Small molecules in liver of night-fed male C57BL/6 mice across the day

For three weeks, male C57BL/6 mice could eat only in the dark phase (ZT12-24), which is when mice normally feed. Livers were collected at intervals across the day-night cycle and analysed by GC-TOF mass spectrometry. The project looks at the hexosamine biosynthetic pathway, which turns glucose, glutamine, acetyl-CoA and UTP into UDP-GlcNAc for protein O-GlcNAcylation.

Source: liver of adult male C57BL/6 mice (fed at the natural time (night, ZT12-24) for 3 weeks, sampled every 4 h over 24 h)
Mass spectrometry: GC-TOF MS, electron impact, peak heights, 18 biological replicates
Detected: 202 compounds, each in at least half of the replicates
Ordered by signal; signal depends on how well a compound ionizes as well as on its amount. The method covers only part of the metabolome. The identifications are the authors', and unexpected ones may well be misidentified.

1. Galactose
2. Glucose
3. Pyroglutamic acid
4. Lactic acid
5. Urea
6. Alanine
7. Phosphate
8. Cholesterol
9. Maltose
10. Glycine
11. Leucine
12. Pyrophosphate
13. Mannose
14. Glycerol
15. Serine
16. Glutamic acid
17. Dehydroascorbic acid
18. Palmitic acid
19. Isoleucine
20. Nicotinamide
21. myo-Inositol
22. Malic acid
23. Aspartic acid
24. Tyrosine
25. Lysine
26. Fumaric acid
27. Valine
28. Inosine
29. Taurine
30. Hypotaurine
31. Ethanolamine
32. Citric acid
33. Maltotriose
34. Phenylalanine
35. Hypoxanthine
36. Proline
37. MG 18:1
38. Glycerol 3-phosphate
39. Lactose
40. Methionine
41. Ribose
42. N-Methyl-UMP
43. Fructose
44. 3-Hydroxybutyric acid
45. Glutathione
46. beta-Alanine
47. Glutamine
48. Panose
49. Uridine
50. Glucose 6-phosphate
51. Xanthine
52. Arachidonic acid
53. Threonine
54. Sorbitol
55. Xylitol
56. AMP
57. Methylmalonic acid
58. Tryptophan
59. Indole-3-propionic acid
60. Ornithine
61. Oleic acid
62. Heptadecanoic acid
63. Isopalmitic acid
64. Phosphoethanolamine
65. Inosine monophosphate
66. 2-Aminoadipic acid
67. Allantoic acid
68. Adenosine
69. UDP-N-acetylglucosamine
70. Glucuronic acid
71. Fructose 6-phosphate
72. Creatinine
73. Aminomalonic acid
74. Raffinose
75. Arachidic acid
76. 1-Kestose
77. Methionine sulfoxide
78. Asparagine
79. Glucose 1-phosphate
80. 1,5-Anhydroglucitol
81. 2-Aminobutyric acid
82. Adipic acid
83. Shikimic acid
84. trans-4-Hydroxyproline
85. Succinic acid
86. Linoleic acid
87. Uracil
88. Sedoheptulose 7-phosphate
89. Myristic acid
90. Adenine
91. Ribonic acid
92. Campesterol
93. Triethanolamine
94. Citrulline
95. Glycolic acid
96. Xanthosine
97. Parabanic acid
98. Hexanoic acid
99. Arabitol
100. 2-Hydroxyglutaric acid
101. Sucrose
102. Ascorbic acid
103. Lyxose
104. Ribitol
105. 3-Phosphoglyceric acid
106. Squalene
107. 5'-Methylthioadenosine
108. Threonic acid
109. Xylonic acid
110. Lactitol
111. 3,6-Anhydrogalactose
112. Palmitoleic acid
113. Gluconolactone
114. Glyceric acid
115. Xylonolactone
116. Xylose
117. Behenic acid
118. Diethanolamine
119. Nonadecanoic acid
120. Icosenoic acid
121. Erythritol
122. Melezitose
123. Lactamide
124. 4-Aminobutyric acid
125. Sophorose
126. GABA
127. Glucoheptulose
128. Uric acid
129. Gulonolactone
130. beta-Sitosterol
131. Xylulose
132. Serotonin
133. 5-Methoxytryptamine
134. Lauric acid
135. 6-Phosphogluconic acid
136. N-alpha-Acetyllysine
137. Pantothenic acid
138. Isomaltose
139. Hydroxycarbamate
140. Pseudouridine
141. 2-Hydroxyvaleric acid
142. Succinic semialdehyde
143. N-Acetylmannosamine
144. MG 18:0
145. MG 16:0
146. Heptanoic acid
147. N-Acetylmethionine
148. Phosphoenolpyruvic acid
149. Guanosine
150. 5-Aminovaleric acid
151. Pinitol
152. Glycerol 3-galactoside
153. Putrescine
154. Galactinol
155. 6-Oxopiperidine-2-carboxylic acid
156. 2-Oxoglutaric acid
157. 4-Hydroxybutyric acid
158. Isothreonic acid
159. Inositol 4-phosphate
160. Lignoceric acid
161. alpha-Tocopherol
162. Nicotinic acid
163. N-Acetylneuraminic acid
164. Gluconic acid
165. Erythronic acid lactone
166. Gentiobiose
167. Levoglucosan
168. Suberic acid
169. Azelaic acid
170. Dihydrocholesterol
171. Indole-3-lactic acid
172. Glutaric acid
173. Galactonic acid
174. Ribose 5-phosphate
175. 2,3-Dihydroxypyridine
176. Digalacturonic acid
177. Montanic acid
178. 2-Deoxytetronic acid
179. Melibiose
180. N-Acetylglycine
181. N-Acetylaspartic acid
182. Picolinic acid
183. Cysteine
184. Fucose
185. Pipecolic acid
186. 2-Deoxypentitol
187. Glycerol 2-phosphate
188. Ribulose 5-phosphate
189. Maleic acid
190. Pentono-1,4-lactone
191. Norepinephrine
192. Aconitic acid
193. Linolenic acid
194. Gondoic acid
195. Homoserine
196. Hexacosanoic acid
197. 3-Aminoisobutyric acid
198. Malonic acid
199. Galactose 6-phosphate
200. Cholestenone
201. 3-Hydroxy-3-methylglutaric acid
202. Alloxanic acid

Sugars such as glucose, galactose, maltose and mannose rank high, which fits the liver's role in carbohydrate storage and release. Urea is prominent, consistent with hepatic nitrogen disposal. Some plant sugars seen lower down, such as raffinose and kestose, probably come from the chow.